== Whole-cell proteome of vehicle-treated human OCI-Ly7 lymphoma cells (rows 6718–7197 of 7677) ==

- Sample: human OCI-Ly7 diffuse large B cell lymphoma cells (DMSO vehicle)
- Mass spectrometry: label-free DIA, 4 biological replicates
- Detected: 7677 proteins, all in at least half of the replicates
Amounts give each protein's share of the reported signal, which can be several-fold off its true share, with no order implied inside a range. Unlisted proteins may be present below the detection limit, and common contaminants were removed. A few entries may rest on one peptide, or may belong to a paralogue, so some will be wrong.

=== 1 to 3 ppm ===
- ABAT – 4-aminobutyrate aminotransferase, mitochondrial
- ABHD5 – 1-acylglycerol-3-phosphate O-acyltransferase ABHD5
- ABL2 – Tyrosine-protein kinase ABL2
- ACOX3 – Peroxisomal acyl-coenzyme A oxidase 3
- ADAM22 – Disintegrin and metalloproteinase domain-containing protein 22
- AGFG2 – Arf-GAP domain and FG repeat-containing protein 2
- ALAS1 – 5-aminolevulinate synthase, non-specific, mitochondrial
- AMN1 – Protein AMN1 homolog
- ANO10 – Anoctamin-10
- AP5S1 – AP-5 complex subunit sigma-1
- APLF – Aprataxin and PNK-like factor
- APOBEC3B – DNA dC->dU-editing enzyme APOBEC-3B
- ASTE1 – Single-strand DNA endonuclease ASTE1
- ATXN7 – Ataxin-7
- AUH – Methylglutaconyl-CoA hydratase, mitochondrial
- B4GALT4 – Beta-1,4-galactosyltransferase 4
- BAHD1 – Bromo adjacent homology domain-containing 1 protein
- BCOR – BCL-6 corepressor
- BRCA2 – Breast cancer type 2 susceptibility protein
- BRMS1 – Breast cancer metastasis-suppressor 1
- C19orf25 – UPF0449 protein C19orf25
- C6orf136 – Uncharacterized protein C6orf136
- C6orf89 – Bombesin receptor-activated protein C6orf89
- CAPN15 – Calpain-15
- CCNL2 – Cyclin-L2
- CCNYL1 – Cyclin-Y-like protein 1
- CDC42BPG – Serine/threonine-protein kinase MRCK gamma
- CEP20 – Centrosomal protein 20
- CHCHD4 – Mitochondrial intermembrane space import and assembly protein 40
- COMMD10 – COMM domain-containing protein 10
- COPRS – Coordinator of PRMT5 and differentiation stimulator
- CRTC2 – CREB-regulated transcription coactivator 2
- CRY2 – Cryptochrome-2
- CYP4V2 – Cytochrome P450 4V2
- DCAF10 – DDB1- and CUL4-associated factor 10
- DCAF12 – DDB1- and CUL4-associated factor 12
- DCAF5 – DDB1- and CUL4-associated factor 5
- DENND1A – DENN domain-containing protein 1A
- DERL3 – Derlin-3
- DGCR2 – Integral membrane protein DGCR2/IDD
- DRAM2 – DNA damage-regulated autophagy modulator protein 2
- DXO – Decapping and exoribonuclease protein
- DYNC2LI1 – Cytoplasmic dynein 2 light intermediate chain 1
- E2F3 – Transcription factor E2F3
- ENTR1 – Endosome-associated-trafficking regulator 1
- EPC2 – Enhancer of polycomb homolog 2
- ETAA1 – Ewing's tumor-associated antigen 1
- FADS3 – Fatty acid desaturase 3
- FBXL15 – F-box/LRR-repeat protein 15
- FBXO4 – F-box only protein 4
- FBXW4 – F-box/WD repeat-containing protein 4
- FBXW9 – F-box/WD repeat-containing protein 9
- FCGRT – IgG receptor FcRn large subunit p51
- FCRL1 – Fc receptor-like protein 1
- FGD2 – FYVE, RhoGEF and PH domain-containing protein 2
- FOXRED2 – FAD-dependent oxidoreductase domain-containing protein 2
- FYCO1 – FYVE and coiled-coil domain-containing protein 1
- GARRE1 – Granule associated Rac and RHOG effector protein 1
- HEATR6 – HEAT repeat-containing protein 6
- HOMEZ – Homeobox and leucine zipper protein Homez
- IFNAR1 – Interferon alpha/beta receptor 1
- INPP4A – Inositol polyphosphate-4-phosphatase type I A
- IRF5 – Interferon regulatory factor 5
- ITPKB – Inositol-trisphosphate 3-kinase B
- JRK – Jerky protein homolog
- KCTD18 – BTB/POZ domain-containing protein KCTD18
- KCTD20 – BTB/POZ domain-containing protein KCTD20
- KCTD6 – BTB/POZ domain-containing protein KCTD6
- KHK – Ketohexokinase
- KLHL22 – Kelch-like protein 22
- MACC1 – Metastasis-associated in colon cancer protein 1
- MAP2K5 – Dual specificity mitogen-activated protein kinase kinase 5
- MAPK7 – Mitogen-activated protein kinase 7
- MCTP2 – Multiple C2 and transmembrane domain-containing protein 2
- MCUB – Calcium uniporter regulatory subunit MCUb, mitochondrial
- MED31 – Mediator of RNA polymerase II transcription subunit 31
- METTL18 – Histidine protein methyltransferase 1 homolog
- MEX3D – RNA-binding protein MEX3D
- MFSD10 – Major facilitator superfamily domain-containing protein 10
- MFSD6 – Major facilitator superfamily domain-containing protein 6
- MKNK1 – MAP kinase-interacting serine/threonine-protein kinase 1
- MTFMT – Methionyl-tRNA formyltransferase, mitochondrial
- MTMR2 – Phosphatidylinositol-3,5-bisphosphate 3-phosphatase MTMR2
- MTRF1L – Peptide chain release factor 1-like, mitochondrial
- MYNN – Myoneurin
- NABP1 – SOSS complex subunit B2
- NCOA6 – Nuclear receptor coactivator 6
- NEIL1 – Endonuclease 8-like 1
- NEO1 – Neogenin
- NGRN – Neugrin
- NOL3 – Nucleolar protein 3
- NUDT14 – Uridine diphosphate glucose pyrophosphatase NUDT14
- OGFRL1 – Opioid growth factor receptor-like protein 1
- OLFML2A – Olfactomedin-like protein 2A
- P3H3 – Prolyl 3-hydroxylase 3
- PARP12 – Protein mono-ADP-ribosyltransferase PARP12
- PCGF1 – Polycomb group RING finger protein 1
- PCGF5 – Polycomb group RING finger protein 5
- PCMTD1 – Protein-L-isoaspartate O-methyltransferase domain-containing protein 1
- PDZD11 – PDZ domain-containing protein 11
- PEDS1 – Plasmanylethanolamine desaturase 1
- PHAF1 – Phagosome assembly factor 1
- PIM2 – Serine/threonine-protein kinase pim-2
- PITX1 – Pituitary homeobox 1
- PLA2G6 – 85/88 kDa calcium-independent phospholipase A2
- PLEKHA8/PLEKHA8P1 – Pleckstrin homology domain-containing family A member 8
- PLPP6 – Polyisoprenoid diphosphate/phosphate phosphohydrolase PLPP6
- POLR3GL – DNA-directed RNA polymerase III subunit RPC7-like
- PPP1R35 – Protein phosphatase 1 regulatory subunit 35
- PTEN – Phosphatidylinositol 3,4,5-trisphosphate 3-phosphatase and dual-specificity protein phosphatase PTEN
- PTGR3 – Prostaglandin reductase 3
- PTPRE – Receptor-type tyrosine-protein phosphatase epsilon
- PTS – 6-pyruvoyl tetrahydrobiopterin synthase
- RAB23 – Ras-related protein Rab-23
- RCE1 – CAAX prenyl protease 2
- RELL1 – RELT-like protein 1
- RNF10 – E3 ubiquitin-protein ligase RNF10
- RNF146 – E3 ubiquitin-protein ligase RNF146
- RYBP – RING1 and YY1-binding protein
- SCAP – Sterol regulatory element-binding protein cleavage-activating protein
- SDHAF1 – Succinate dehydrogenase assembly factor 1, mitochondrial
- SEMA4B – Semaphorin-4B
- SFR1 – Swi5-dependent recombination DNA repair protein 1 homolog
- SGSM3 – Small G protein signaling modulator 3
- SHPRH – E3 ubiquitin-protein ligase SHPRH
- SIKE1 – Suppressor of IKBKE 1
- SLC25A23 – Mitochondrial adenyl nucleotide antiporter SLC25A23
- SLC25A28 – Mitoferrin-2
- SLC25A51/SLC25A52 – Mitochondrial nicotinamide adenine dinucleotide transporter SLC25A51
- SLC25A53 – Solute carrier family 25 member 53
- SLC5A3 – Sodium/myo-inositol cotransporter
- SLC9A8 – Sodium/hydrogen exchanger 8
- SLITRK5/SLITRK6 – SLIT and NTRK-like protein 5
- SNTA1 – Alpha-1-syntrophin
- SSBP3 – Single-stranded DNA-binding protein 3
- ST3GAL1 – CMP-N-acetylneuraminate-beta-galactosamide-alpha-2,3-sialyltransferase 1
- ST3GAL2 – CMP-N-acetylneuraminate-beta-galactosamide-alpha-2,3-sialyltransferase 2
- SYTL1 – Synaptotagmin-like protein 1
- TAF1A – TATA box-binding protein-associated factor RNA polymerase I subunit A
- TFDP3 – Transcription factor Dp family member 3
- THUMPD2 – U6 snRNA (guanine-N(2))-methyltransferase THUMPD2
- TLE1 – Transducin-like enhancer protein 1
- TMC6 – Transmembrane channel-like protein 6
- TMC8 – Transmembrane channel-like protein 8
- TMEM181 – Transmembrane protein 181
- TMEM238 – Transmembrane protein 238
- TMEM242 – Transmembrane protein 242
- TMEM39B – Transmembrane protein 39B
- TOM1L2 – TOM1-like protein 2
- TOR2A – Torsin-2A
- TPST2 – Protein-tyrosine sulfotransferase 2
- TRIM14 – Tripartite motif-containing protein 14
- TRIM3 – Tripartite motif-containing protein 3
- TRIM72 – Tripartite motif-containing protein 72
- TRMO – tRNA (adenine(37)-N6)-methyltransferase
- TRMT2B – tRNA (uracil-5-)-methyltransferase homolog B
- TTC31 – Tetratricopeptide repeat protein 31
- TXNDC16 – Thioredoxin domain-containing protein 16
- UQCC4 – Ubiquinol-cytochrome c reductase complex assembly factor 4
- USP32 – Ubiquitin carboxyl-terminal hydrolase 32
- USP6NL – USP6 N-terminal-like protein
- WDR19 – WD repeat-containing protein 19
- ZC3H12A – Endoribonuclease ZC3H12A
- ZDHHC6 – Palmitoyltransferase ZDHHC6
- ZFTRAF1 – Zinc finger TRAF-type-containing protein 1
- ZHX3 – Zinc fingers and homeoboxes protein 3
- ZKSCAN1 – Zinc finger protein with KRAB and SCAN domains 1
- ZNF268/ZNF248/ZNF614 – Zinc finger protein 268
- ZNF512B – Zinc finger protein 512B
- ZNF532 – Zinc finger protein 532
- ZNF589 – Zinc finger protein 589
- ZNF708/ZNF92 – Zinc finger protein 708

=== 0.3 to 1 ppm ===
- AAK1 – AP2-associated protein kinase 1
- ABCC4 – ATP-binding cassette sub-family C member 4
- ABCC5 – ATP-binding cassette sub-family C member 5
- ABHD18 – Protein ABHD18
- ABHD4 – (Lyso)-N-acylphosphatidylethanolamine lipase
- ACY3 – N-acyl-aromatic-L-amino acid amidohydrolase (carboxylate-forming)
- ADAT3 – Probable inactive tRNA-specific adenosine deaminase-like protein 3
- ADCY7 – Adenylate cyclase type 7
- AKIP1 – A-kinase-interacting protein 1
- AMMECR1L – AMMECR1-like protein
- ANKLE1 – Ankyrin repeat and LEM domain-containing protein 1
- ANKRD12 – Ankyrin repeat domain-containing protein 12
- ANKRD16 – Ankyrin repeat domain-containing protein 16
- AP5B1 – AP-5 complex subunit beta-1
- APBB1 – Amyloid beta precursor protein binding family B member 1
- APC – Adenomatous polyposis coli protein
- APH1B – Gamma-secretase subunit APH-1B
- APOD – Apolipoprotein D
- APPBP2 – Amyloid protein-binding protein 2
- ARID3B – AT-rich interactive domain-containing protein 3B
- ATF6 – Cyclic AMP-dependent transcription factor ATF-6 alpha
- ATP6V1G2 – V-type proton ATPase subunit G 2
- ATP9B – Probable phospholipid-transporting ATPase IIB
- ATRIP – ATR-interacting protein
- ATXN1L – Ataxin-1-like
- B4GAT1 – Beta-1,4-glucuronyltransferase 1
- BCAS4 – Breast carcinoma-amplified sequence 4
- BCDIN3D – RNA 5'-monophosphate methyltransferase
- BCL3 – B-cell lymphoma 3 protein
- BCORL1 – BCL-6 corepressor-like protein 1
- BICRAL – BRD4-interacting chromatin-remodeling complex-associated protein-like
- BIK – Bcl-2-interacting killer
- BRAF – Serine/threonine-protein kinase B-raf
- BRF2 – Transcription factor IIIB 50 kDa subunit
- BRMS1L – Breast cancer metastasis-suppressor 1-like protein
- BTN3A3 – Butyrophilin subfamily 3 member A3
- C14orf93 – Uncharacterized protein C14orf93
- C19orf12 – Protein C19orf12
- C1GALT1C1 – C1GALT1-specific chaperone 1
- C6orf120 – UPF0669 protein C6orf120
- CBFA2T3 – Protein CBFA2T3
- CCDC138 – Coiled-coil domain-containing protein 138
- CCDC28A – Coiled-coil domain-containing protein 28A
- CCDC82 – Coiled-coil domain-containing protein 82
- CCHCR1 – Coiled-coil alpha-helical rod protein 1
- CD99L2 – CD99 antigen-like protein 2
- CDH17 – Cadherin-17
- CDK10 – Cyclin-dependent kinase 10
- CDR2 – Cerebellar degeneration-related protein 2
- CEP104 – Centrosomal protein of 104 kDa
- CEP120 – Centrosomal protein of 120 kDa
- CEP72 – Centrosomal protein of 72 kDa
- CFAP36 – Cilia- and flagella-associated protein 36
- CHD6 – Chromodomain-helicase-DNA-binding protein 6
- CHPF – Chondroitin sulfate synthase 2
- CHST12 – Carbohydrate sulfotransferase 12
- CLCN6 – H(+)/Cl(-) exchange transporter 6
- CLSTN3 – Calsyntenin-3
- CNST – Consortin
- COQ10B – Coenzyme Q-binding protein COQ10 homolog B, mitochondrial
- CSPP1 – Centrosome and spindle pole-associated protein 1
- CTDSP1 – Carboxy-terminal domain RNA polymerase II polypeptide A small phosphatase 1
- CTNNB1 – Catenin beta-1
- CTTNBP2NL – CTTNBP2 N-terminal-like protein
- CXXC5 – CXXC-type zinc finger protein 5
- CYP2U1 – Cytochrome P450 2U1
- D2HGDH – D-2-hydroxyglutarate dehydrogenase, mitochondrial
- DAPL1 – Death-associated protein-like 1
- DBF4 – Protein DBF4 homolog A
- DDHD2 – Triacylglycerol hydrolase DDHD2
- DEAF1 – Deformed epidermal autoregulatory factor 1 homolog
- DENND5B – DENN domain-containing protein 5B
- DGAT1 – Diacylglycerol O-acyltransferase 1
- DLGAP4 – Disks large-associated protein 4
- DMTF1 – Cyclin-D-binding Myb-like transcription factor 1
- DNAJC14 – DnaJ homolog subfamily C member 14
- DOP1A – Protein DOP1A
- DPYSL4 – Dihydropyrimidinase-related protein 4
- E2F8 – Transcription factor E2F8
- ELAPOR1 – Endosome/lysosome-associated apoptosis and autophagy regulator 1
- EP400P1 – Putative EP400-like protein
- ESRRA/ESRRB – Steroid hormone receptor ERR1
- ETV3 – ETS translocation variant 3
- EVI2A – Protein EVI2A
- EXT2 – Exostosin-2
- FAAP100 – Fanconi anemia core complex-associated protein 100
- FAAP24 – Fanconi anemia core complex-associated protein 24
- FAM171A2 – Protein FAM171A2
- FAM204A – Protein FAM204A
- FAM234A – Protein FAM234A
- FBP1 – Fructose-1,6-bisphosphatase 1
- FBXL19 – F-box/LRR-repeat protein 19
- FBXL8 – F-box/LRR-repeat protein 8
- FEM1A/FEM1C – Protein fem-1 homolog A
- FEZ2 – Fasciculation and elongation protein zeta-2
- FKRP – Ribitol 5-phosphate transferase FKRP
- FMNL3 – Formin-like protein 3
- FMO5 – Flavin-containing monooxygenase 5
- FOXM1 – Forkhead box protein M1
- GALK2 – N-acetylgalactosamine kinase
- GATAD1 – GATA zinc finger domain-containing protein 1
- GFOD1 – Glucose-fructose oxidoreductase domain-containing protein 1
- GGNBP2 – Gametogenetin-binding protein 2
- GPR15 – G-protein coupled receptor 15
- GTDC1 – tRNA-queuosine alpha-mannosyltransferase
- HAVCR2 – Hepatitis A virus cellular receptor 2
- HDAC8 – Histone deacetylase 8
- HEATR5A – HEAT repeat-containing protein 5A
- HELZ2 – 3'-5' exoribonuclease HELZ2
- HID1 – Protein HID1
- HIGD1C/HIGD1A – HIG1 domain family member 1C
- HLA-DQA1 – HLA class II histocompatibility antigen, DQ alpha 1 chain
- HOMER3 – Homer protein homolog 3
- IDNK – Probable gluconokinase
- IFT22 – Intraflagellar transport protein 22 homolog
- IL6ST – Interleukin-6 receptor subunit beta
- IMMP1L – Mitochondrial inner membrane protease subunit 1
- ING1 – Inhibitor of growth protein 1
- INSIG2 – Insulin-induced gene 2 protein
- JMJD8 – JmjC domain-containing protein 8
- KAT6B – Histone acetyltransferase KAT6B
- KCNN4 – Intermediate conductance calcium-activated potassium channel protein 4
- KDM5D – Lysine-specific demethylase 5D
- KIAA0586 – Protein TALPID3
- KIAA0753 – Protein moonraker
- KIF1C – Kinesin-like protein KIF1C
- KLHL18 – Kelch-like protein 18
- KLHL24 – Kelch-like protein 24
- KMT5C – Histone-lysine N-methyltransferase KMT5C
- KRT8 – Keratin, type II cytoskeletal 8
- LACC1 – Purine nucleoside phosphorylase LACC1
- LAPTM4B – Lysosomal-associated transmembrane protein 4B
- LAT2 – Linker for activation of T-cells family member 2
- LCMT2 – tRNA wybutosine-synthesizing protein 4
- LEFTY2/LEFTY1 – Left-right determination factor 2
- LEPROTL1 – Leptin receptor overlapping transcript-like 1
- LINC02872 – Uncharacterized protein encoded by LINC02872
- LMF1 – Lipase maturation factor 1
- LMO3/LMO1 – LIM domain only protein 3
- LPCAT4 – Lysophospholipid acyltransferase LPCAT4
- LRP1 – Prolow-density lipoprotein receptor-related protein 1
- LRP8 – Low-density lipoprotein receptor-related protein 8
- LRRC1 – Leucine-rich repeat-containing protein 1
- LRRC28 – Leucine-rich repeat-containing protein 28
- LUM – Lumican
- LYRM1 – LYR motif-containing protein 1
- LYSMD3 – LysM and putative peptidoglycan-binding domain-containing protein 3
- MAN2A2 – Alpha-mannosidase 2x
- MAN2C1 – Alpha-mannosidase 2C1
- MANEA – Glycoprotein endo-alpha-1,2-mannosidase
- MAP3K5 – Mitogen-activated protein kinase kinase kinase 5
- MAPK9/MAPK10 – Mitogen-activated protein kinase 9
- MCTP1 – Multiple C2 and transmembrane domain-containing protein 1
- MEIS3P1/MEIS1/MEIS2 – Putative homeobox protein Meis3-like 1
- MFGE8 – Lactadherin
- MFSD5 – Molybdate-anion transporter
- MIIP – Migration and invasion-inhibitory protein
- MLX – Max-like protein X
- MRPL36 – Large ribosomal subunit protein bL36m
- MRS2 – Magnesium transporter MRS2 homolog, mitochondrial
- MTFR1 – Mitochondrial fission regulator 1
- MTMR8 – Phosphatidylinositol-3,5-bisphosphate 3-phosphatase MTMR8
- MX1 – Interferon-induced GTP-binding protein Mx1
- MYL4 – Myosin light chain 4
- N4BP3 – NEDD4-binding protein 3
- NAGLU – Alpha-N-acetylglucosaminidase
- NAXD – ATP-dependent (S)-NAD(P)H-hydrate dehydratase
- NCOA1 – Nuclear receptor coactivator 1
- NDFIP2 – NEDD4 family-interacting protein 2
- NDST2 – Bifunctional heparan sulfate N-deacetylase/N-sulfotransferase 2
- NEIL3 – Endonuclease 8-like 3
- NEK4 – Serine/threonine-protein kinase Nek4
- NEU3 – Sialidase-3
- NFKBIL1 – NF-kappa-B inhibitor-like protein 1
- NIPA1 – Magnesium transporter NIPA1
- NPRL2 – GATOR1 complex protein NPRL2
- OGFOD2 – 2-oxoglutarate and iron-dependent oxygenase domain-containing protein 2
- OGG1 – N-glycosylase/DNA lyase
- P2RX4 – P2X purinoceptor 4
- PABIR2 – PABIR family member 2
- PALS1 – Protein PALS1
- PCMTD2 – Protein-L-isoaspartate O-methyltransferase domain-containing protein 2
- PCTP – Phosphatidylcholine transfer protein
- PDE7A – High affinity 3',5'-cyclic-AMP phosphodiesterase 7A
- PDLIM2 – PDZ and LIM domain protein 2
- PER1 – Period circadian protein homolog 1
- PFKFB3 – 6-phosphofructo-2-kinase/fructose-2,6-bisphosphatase 3
- PHF1 – PHD finger protein 1
- PIGO – GPI ethanolamine phosphate transferase 3, catalytic subunit
- PKNOX1 – Homeobox protein PKNOX1
- PLEKHM2 – Pleckstrin homology domain-containing family M member 2
- POMGNT1 – Protein O-linked-mannose beta-1,2-N-acetylglucosaminyltransferase 1
- PPFIA3 – Liprin-alpha-3
- PTK2 – Focal adhesion kinase 1
- PTPN12 – Tyrosine-protein phosphatase non-receptor type 12
- PVRIG – Transmembrane protein PVRIG
- RASA4/RASA4B – Ras GTPase-activating protein 4
- REXO1 – RNA exonuclease 1 homolog
- RHBDD3 – Rhomboid domain-containing protein 3
- RNF126 – E3 ubiquitin-protein ligase RNF126
- RTKN2 – Rhotekin-2
- RUNDC1 – RUN domain-containing protein 1
- SAMD4B – Protein Smaug homolog 2
- SCML4 – Sex comb on midleg-like protein 4
- SCOC – Short coiled-coil protein
- SCYL3 – Protein-associating with the carboxyl-terminal domain of ezrin
- SGMS1 – Phosphatidylcholine:ceramide cholinephosphotransferase 1
- SH3BP5 – SH3 domain-binding protein 5
- SH3PXD2B/SH3PXD2A – SH3 and PX domain-containing protein 2B
- SHC2 – SHC-transforming protein 2
- SIAE – Sialate O-acetylesterase
- SKI – Ski oncogene
- SLC11A2 – Natural resistance-associated macrophage protein 2
- SLC12A6/SLC12A4 – Solute carrier family 12 member 6
- SLC16A13 – Monocarboxylate transporter 13
- SLC29A3 – Equilibrative nucleoside transporter 3
- SLC30A1 – Proton-coupled zinc antiporter SLC30A1
- SLC35B4 – Nucleotide sugar transporter SLC35B4
- SLC67A1 – Solute carrier family 67 member A1
- SLC7A7 – Y+L amino acid transporter 1
- SLC8B1 – Mitochondrial sodium/calcium exchanger protein
- SLC9A1 – Sodium/hydrogen exchanger 1
- SMDT1 – Essential MCU regulator, mitochondrial
- SMIM20 – Small integral membrane protein 20
- SMPD2 – Sphingomyelin phosphodiesterase 2
- SMUG1 – Single-strand selective monofunctional uracil DNA glycosylase
- SNAPC3 – snRNA-activating protein complex subunit 3
- SNAPC4 – snRNA-activating protein complex subunit 4
- SNN – Stannin
- SNRNP35 – U11/U12 small nuclear ribonucleoprotein 35 kDa protein
- SNX14 – Sorting nexin-14
- SP2 – Transcription factor Sp2
- SPHK2 – Sphingosine kinase 2
- SPIB – Transcription factor Spi-B
- SPICE1 – Spindle and centriole-associated protein 1
- SPPL3 – Signal peptide peptidase-like 3
- SSNA1 – Microtubule nucleation factor SSNA1
- SSX2IP – Afadin- and alpha-actinin-binding protein
- ST7 – Suppressor of tumorigenicity 7 protein
- STARD10 – START domain-containing protein 10
- STK11 – Serine/threonine-protein kinase STK11
- STK33 – Serine/threonine-protein kinase 33
- STXBP4 – Syntaxin-binding protein 4
- STXBP5 – Syntaxin-binding protein 5
- STYX – Serine/threonine/tyrosine-interacting protein
- SYNGR3 – Synaptogyrin-3
- SZT2 – KICSTOR complex protein SZT2
- TADA2B – Transcriptional adapter 2-beta
- TBC1D2 – TBC1 domain family member 2A
- TBCCD1 – TBCC domain-containing protein 1
- TEDC2 – Tubulin epsilon and delta complex protein 2
- TFPT – TCF3 fusion partner
- THAP4 – Peroxynitrite isomerase THAP4
- THBS4/COMP – Thrombospondin-4
- TIMM10B – Mitochondrial import inner membrane translocase subunit Tim10 B
- TLR10 – Toll-like receptor 10
- TMBIM1 – Protein lifeguard 3
- TMCO6 – Transmembrane and coiled-coil domain-containing protein 6
- TMEM115 – Transmembrane protein 115
- TMEM179B – Transmembrane protein 179B
- TMEM231 – Transmembrane protein 231
- TMEM248 – Transmembrane protein 248
- TMEM50A – Transmembrane protein 50A
- TP63 – Tumor protein 63
- TPK1 – Thiamine pyrophosphokinase 1
- TRAF3IP2 – E3 ubiquitin ligase TRAF3IP2
- TRAF7 – E3 ubiquitin-protein ligase TRAF7
- TRAK1 – Trafficking kinesin-binding protein 1
- TREML2 – Trem-like transcript 2 protein
- TRERF1 – Transcriptional-regulating factor 1
- TRIM34 – E3 ubiquitin-protein ligase TRIM34
- TRIM9 – E3 ubiquitin-protein ligase TRIM9
- TSTD2 – Thiosulfate sulfurtransferase/rhodanese-like domain-containing protein 2
- TTC17 – Tetratricopeptide repeat protein 17
- TXLNB – Beta-taxilin
- UBE2E1 – Ubiquitin-conjugating enzyme E2 E1
- UBE3B – Ubiquitin-protein ligase E3B
- UBOX5 – RING finger protein 37
- ULK3 – Serine/threonine-protein kinase ULK3
- USB1 – U6 snRNA phosphodiesterase 1
- VPS13B – Intermembrane lipid transfer protein VPS13B
- WASHC2C – WASH complex subunit 2C
- YAE1 – Protein YAE1 homolog
- YBX2 – Y-box-binding protein 2
- YIPF1 – Protein YIPF1
- YY1AP1 – YY1-associated protein 1
- ZBED4 – Zinc finger BED domain-containing protein 4
- ZBTB24 – Zinc finger and BTB domain-containing protein 24
- ZBTB9 – Zinc finger and BTB domain-containing protein 9
- ZC3H10 – Zinc finger CCCH domain-containing protein 10
- ZC3H3 – Zinc finger CCCH domain-containing protein 3
- ZCCHC2 – Zinc finger CCHC domain-containing protein 2
- ZER1 – Protein zer-1 homolog
- ZFAND5 – AN1-type zinc finger protein 5
- ZFP36L1 – mRNA decay activator protein ZFP36L1
- ZFY/ZFX – Zinc finger Y-chromosomal protein
- ZNF174 – Zinc finger protein 174
- ZNF195 – Zinc finger protein 195
- ZNF215 – Zinc finger protein 215
- ZNF3 – Zinc finger protein 3
- ZNF385A – Zinc finger protein 385A
- ZNF397 – Zinc finger protein 397
- ZNF525 – Zinc finger protein 525
- ZNF526 – Zinc finger protein 526
- ZNF629 – Zinc finger protein 629
- ZNF652 – Zinc finger protein 652
- ZNF710 – Zinc finger protein 710
- ZNF85/ZNF92 – Zinc finger protein 85